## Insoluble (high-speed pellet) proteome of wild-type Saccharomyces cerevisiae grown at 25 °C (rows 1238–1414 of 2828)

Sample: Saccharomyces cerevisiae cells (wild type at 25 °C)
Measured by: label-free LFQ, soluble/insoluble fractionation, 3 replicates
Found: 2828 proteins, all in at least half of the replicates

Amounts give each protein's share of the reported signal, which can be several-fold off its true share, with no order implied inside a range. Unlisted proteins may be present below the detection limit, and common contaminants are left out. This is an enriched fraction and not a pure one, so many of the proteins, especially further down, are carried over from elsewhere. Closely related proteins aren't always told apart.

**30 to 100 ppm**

| gene | protein name | usual location |
| --- | --- | --- |
| ABP140 | tRNA(Thr) (cytosine(32)-N(3))-methyltransferase | cytoplasm and cytoskeleton |
| AMD1 | AMP deaminase |  |
| APL2 | AP-1 complex subunit beta-1 | cell membrane and membrane |
| APL5 | AP-3 complex subunit delta | Golgi and cytoplasmic vesicle |
| ARF2 | ADP-ribosylation factor 2 | Golgi |
| ARL1 | ADP-ribosylation factor-like protein 1 | Golgi |
| ATP16 | ATP synthase subunit delta, mitochondrial | mitochondrion |
| BAP2 | Leu/Val/Ile amino-acid permease | cell membrane |
| BBC1 | Myosin tail region-interacting protein MTI1 | cytoplasm and cytoskeleton |
| BET1 | Protein transport protein BET1 | Golgi and endoplasmic reticulum |
| BPT1 | Bile pigment transporter 1 | vacuole |
| BUD20 | Bud site selection protein 20 | nucleus and cytoplasm |
| CAF40 | Protein CAF40 | cytoplasm and nucleus |
| CAJ1 | Protein CAJ1 |  |
| CAP2 | F-actin-capping protein subunit beta | cytoplasm and cytoskeleton |
| CBF1 | Centromere-binding protein 1 | nucleus and mitochondrion |
| CCS1 | Superoxide dismutase 1 copper chaperone | cytoplasm and mitochondrion |
| CDC55 | Protein phosphatase PP2A regulatory subunit B |  |
| CDC73 | Cell division control protein 73 | nucleus and nucleoplasm |
| CMS1 | Protein CMS1 | nucleus |
| COQ5 | 2-methoxy-6-polyprenyl-1,4-benzoquinol methylase, mitochondrial | mitochondrion |
| COT1 | Vacuolar zinc transporter COT1 | vacuole |
| COX20 | Cytochrome c oxidase assembly protein COX20, mitochondrial | mitochondrion |
| CPR3 | Peptidyl-prolyl cis-trans isomerase C, mitochondrial | mitochondrion |
| CST26 | 2-acyl-1-lysophosphatidylinositol acyltransferase | lipid droplet |
| CUB1 | Cu(2+) suppressing and bleomycin sensitive protein 1 | cytoplasm and nucleus |
| CUE1 | Coupling of ubiquitin conjugation to ER degradation protein 1 | endoplasmic reticulum |
| CWH43 | Protein CWH43 | cell membrane and endoplasmic reticulum |
| DID2 | Vacuolar protein-sorting-associated protein 46 | endosome membrane and endomembrane system |
| DOA1 | Protein DOA1 | nucleus and cytoplasm |
| DOM34 | Protein DOM34 | cytoplasm |
| DOP1 | Protein DOP1 | Golgi |
| DPH5 | Diphthine methyl ester synthase | cytoplasm |
| DUS3 | tRNA-dihydrouridine(47) synthase [NAD(P)(+)] | cytoplasm and nucleus |
| EFM1 | Protein-lysine N-methyltransferase EFM1 | cytoplasm |
| EFM5 | Protein-lysine N-methyltransferase EFM5 | cytoplasm |
| ENT5 | Epsin-5 | cytoplasm and endosome membrane |
| EXG1 | Glucan 1,3-beta-glucosidase I/II | secreted and cell wall |
| EXP1 | ER export of PMA1 protein 1 | endoplasmic reticulum and cytoplasmic vesicle |
| FAT1 | Very long-chain fatty acid transport protein | lipid droplet and cell membrane |
| FCF1 | rRNA-processing protein FCF1 | nucleus and nucleolus |
| FCY2 | Purine-cytosine permease FCY2 | membrane |
| FUI1 | Uridine permease | membrane |
| GCD10 | tRNA (adenine(58)-N(1))-methyltransferase non-catalytic subunit TRM6 | nucleus |
| GCD2 | Translation initiation factor eIF2B subunit delta | cytoplasm and cytosol |
| GCN3 | Translation initiation factor eIF2B subunit alpha | cytoplasm and cytosol |
| GCV2 | Glycine dehydrogenase (decarboxylating), mitochondrial | mitochondrion |
| GEA2 | ARF guanine-nucleotide exchange factor 2 | cytoplasm and cytosol |
| GET4 | Golgi to ER traffic protein 4 | cytoplasm |
| GLE2 | mRNA export factor GLE2 | nucleus and nuclear pore complex |
| GPI17 | GPI transamidase component GPI17 | endoplasmic reticulum |
| GPT2 | Glycerol-3-phosphate O-acyltransferase 2 | lipid droplet and endoplasmic reticulum |
| GRX7 | Monothiol glutaredoxin-7 |  |
| HCH1 | Hsp90 co-chaperone HCH1 | cytoplasm and nucleus |
| HHO1 | Histone H1 | nucleus and chromosome |
| HIS4 | Histidine biosynthesis trifunctional protein |  |
| HLJ1 | Protein HLJ1 |  |
| HRB1 | Serine/arginine (SR)-type shuttling mRNA binding protein HRB1 | cytoplasm and nucleus |
| HSP150 | Cell wall mannoprotein HSP150 | secreted and cell wall |
| IES1 | Ino eighty subunit 1 | nucleus |
| IMP3 | U3 small nucleolar ribonucleoprotein protein IMP3 | nucleus and nucleolus |
| INP53 | Polyphosphatidylinositol phosphatase INP53 | cytoplasm |
| IOC2 | ISWI one complex protein 2 | nucleus |
| IXR1 | Intrastrand cross-link recognition protein | nucleus |
| KCC4 | Probable serine/threonine-protein kinase KCC4 | bud neck |
| KEX1 | Pheromone-processing carboxypeptidase KEX1 | Golgi |
| LAC1 | Ceramide synthase LAC1 | endoplasmic reticulum |
| LIP1 | Ceramide synthase subunit LIP1 | endoplasmic reticulum |
| LIP5 | Lipoyl synthase, mitochondrial | mitochondrion |
| LYS20 | Homocitrate synthase, cytosolic isozyme | cytoplasm |
| MCD4 | GPI ethanolamine phosphate transferase 1 | endoplasmic reticulum and Golgi |
| MCM2 | DNA replication licensing factor MCM2 | nucleus |
| MCM4 | DNA replication licensing factor MCM4 | nucleus |
| MDL2 | ATP-dependent permease MDL2, mitochondrial | mitochondrion |
| MDM20 | N-terminal acetyltransferase B complex subunit MDM20 | cytoplasm |
| MGE1 | GrpE protein homolog, mitochondrial | mitochondrion |
| MOT2 | General negative regulator of transcription subunit 4 | cytoplasm and nucleus |
| MRPL1 | Large ribosomal subunit protein uL1m | mitochondrion |
| MRPL35 | Large ribosomal subunit protein mL38 | mitochondrion |
| MTR3 | Exosome complex component MTR3 | cytoplasm and nucleus |
| NCS6 | Cytoplasmic tRNA 2-thiolation protein 1 | cytoplasm and mitochondrion |
| NFS1 | Cysteine desulfurase, mitochondrial | mitochondrion |
| NOT5 | General negative regulator of transcription subunit 5 | cytoplasm and nucleus |
| NQM1 | Transaldolase NQM1 |  |
| NTE1 | Lysophospholipase NTE1 | endoplasmic reticulum and lipid droplet |
| NUP49 | Nucleoporin NUP49/NSP49 | nucleus and nuclear pore complex |
| NUP84 | Nucleoporin NUP84 | nucleus and nuclear pore complex |
| ODC2 | Mitochondrial 2-oxodicarboxylate carrier 2 | mitochondrion |
| OST2 | Dolichyl-diphosphooligosaccharide--protein glycosyltransferase subunit OST2 | endoplasmic reticulum |
| OTU2 | OTU domain-containing protein 2 |  |
| PAL1 | Protein PAL1 | cell membrane |
| PBR1 | Uncharacterized oxidoreductase YNL181W | endoplasmic reticulum |
| PCL6 | PHO85 cyclin-6 | cytoplasm and nucleus |
| PDS5 | Sister chromatid cohesion protein PDS5 | nucleus |
| PEX25 | Peroxisomal membrane protein PEX25 | peroxisome |
| PEX30 | Peroxisomal membrane protein PEX30 | peroxisome |
| PGM2 | Phosphoglucomutase 2 | cytoplasm |
| PHO13 | 4-nitrophenylphosphatase |  |
| PHO8 | Repressible alkaline phosphatase | vacuole and cytoplasm |
| PIC2 | Mitochondrial phosphate carrier protein 2 | mitochondrion |
| PMC1 | Calcium-transporting ATPase 2 | vacuole |
| POB3 | FACT complex subunit POB3 | nucleus and chromosome |
| POM33 | Pore membrane protein of 33 kDa | endoplasmic reticulum and nucleus |
| PPZ1 | Serine/threonine-protein phosphatase PP-Z1 |  |
| PRC1 | Carboxypeptidase Y | vacuole |
| PRD1 | Saccharolysin | cytoplasm |
| PRE3 | Proteasome subunit beta type-1 | cytoplasm and nucleus |
| PRO1 | Glutamate 5-kinase | cytoplasm |
| PRX1 | Peroxiredoxin PRX1, mitochondrial | mitochondrion |
| PSD1 | Phosphatidylserine decarboxylase proenzyme 1, mitochondrial | mitochondrion and lipid droplet |
| PTM1 | Membrane protein PTM1 | Golgi and early endosome membrane |
| PUF3 | mRNA-binding protein PUF3 | mitochondrion and cytoplasm |
| QNS1 | Glutamine-dependent NAD(+) synthetase |  |
| QRI1 | UDP-N-acetylglucosamine pyrophosphorylase | cytoplasm |
| RBD2 | Rhomboid-type serine protease 2 | Golgi |
| REI1 | Cytoplasmic 60S subunit biogenesis factor REI1 | cytoplasm |
| REX4 | RNA exonuclease 4 | nucleus |
| RFC5 | Replication factor C subunit 5 | nucleus |
| RHO2 | GTP-binding protein RHO2 | cell membrane |
| RIO2 | Serine/threonine-protein kinase RIO2 | cytoplasm and nucleus |
| RIX7 | Ribosome biogenesis ATPase RIX7 | nucleus and nucleolus |
| RKI1 | Ribose-5-phosphate isomerase |  |
| RKR1 | E3 ubiquitin-protein ligase listerin | nucleus and cytoplasm |
| RPB9 | DNA-directed RNA polymerase II subunit RPB9 | nucleus and nucleolus |
| RPC82 | DNA-directed RNA polymerase III subunit RPC3 | cytoplasm and nucleus |
| RPD3 | Histone deacetylase RPD3 | cytoplasm and nucleus |
| RPL37A | Large ribosomal subunit protein eL37A | cytoplasm |
| RRP4 | Exosome complex component RRP4 | cytoplasm and nucleus |
| RRP43 | Exosome complex component RRP43 | cytoplasm and nucleus |
| RSC2 | Chromatin structure-remodeling complex subunit RSC2 | nucleus |
| RSM23 | Small ribosomal subunit protein mS29 | mitochondrion |
| RSM7 | Small ribosomal subunit protein uS7m | mitochondrion |
| RSR1 | Ras-related protein RSR1 | cell membrane |
| RTG2 | Retrograde regulation protein 2 |  |
| SAM3 | S-adenosylmethionine permease SAM3 | membrane and endoplasmic reticulum |
| SAM4 | Homocysteine S-methyltransferase 2 | cytoplasm and nucleus |
| SCJ1 | DnaJ-related protein SCJ1 | endoplasmic reticulum |
| SED5 | Integral membrane protein SED5 | membrane and Golgi |
| SEG1 | Eisosome protein SEG1 | cell membrane |
| SEH1 | Nucleoporin SEH1 | nucleus and nuclear pore complex |
| SEN1 | Helicase SEN1 | nucleus |
| SFK1 | Protein SFK1 | cell membrane |
| SFT2 | Protein transport protein SFT2 | Golgi |
| SGM1 | Protein SGM1 | Golgi |
| SHB17 | Sedoheptulose 1,7-bisphosphatase | cytoplasm and nucleus |
| SLM4 | Protein SLM4 | vacuole |
| SMC3 | Structural maintenance of chromosomes protein 3 | nucleus and chromosome |
| SNF4 | 5'-AMP-activated protein kinase subunit gamma | nucleus and cytoplasm |
| SNF5 | SWI/SNF chromatin-remodeling complex subunit SNF5 | nucleus |
| SNL1 | HSP70 co-chaperone SNL1 | endoplasmic reticulum and nucleus |
| SPT15 | TATA-box-binding protein | nucleus |
| SSE2 | Heat shock protein homolog SSE2 |  |
| STE4 | Guanine nucleotide-binding protein subunit beta |  |
| SUB1 | RNA polymerase II transcriptional coactivator SUB1 | nucleus |
| SVP26 | Protein SVP26 | Golgi |
| TAE1 | Alpha N-terminal protein methyltransferase 1 | cytoplasm |
| TAF14 | Transcription initiation factor TFIID subunit 14 | nucleus |
| THO2 | THO complex subunit 2 | nucleus |
| TIM13 | Mitochondrial import inner membrane translocase subunit TIM13 | mitochondrion |
| TIP20 | Protein transport protein TIP20 | endoplasmic reticulum |
| TMA16 | Translation machinery-associated protein 16 | nucleus |
| TSC13 | Very-long-chain enoyl-CoA reductase | endoplasmic reticulum |
| TUB3 | Tubulin alpha-3 chain | cytoplasm and cytoskeleton |
| TY1A-DR2 | Transposon Ty1-DR2 Gag polyprotein | cytoplasm |
| TY1B-ER1/TY1B-ML2/TY1B-A | Transposon Ty1-ER1 Gag-Pol polyprotein | cytoplasm and nucleus |
| UBX2 | UBX domain-containing protein 2 | endoplasmic reticulum |
| URA3 | Orotidine 5'-phosphate decarboxylase |  |
| UTH1 | Probable secreted beta-glucosidase UTH1 | mitochondrion and secreted |
| UTP11 | U3 small nucleolar RNA-associated protein 11 | nucleus and nucleolus |
| VOA1 | V0 assembly protein 1 | vacuole and endoplasmic reticulum |
| VSB1 | Vacuolar basic amino acid transporter VSB1 | vacuole |
| YCK3 | Casein kinase I homolog 3 | cell membrane and nucleus |
| YDL012C | Lipid-anchored protein YDL012C | cell membrane |
| YIL108W | Putative zinc metalloproteinase YIL108W | cytoplasm |
| YLR179C | Uncharacterized protein YLR179C |  |
| YMC2 | Carrier protein YMC2, mitochondrial | mitochondrion |
| YMR209C | Uncharacterized protein YMR209C | membrane |